TG 16:0_12:0_16:1

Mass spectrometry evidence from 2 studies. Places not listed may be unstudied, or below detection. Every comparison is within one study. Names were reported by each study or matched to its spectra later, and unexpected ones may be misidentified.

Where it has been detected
- blood plasma (Homo sapiens); 1 study
- lung (Mus musculus); 1 study
- lung (Mus musculus with Mycobacterium tuberculosis); 1 study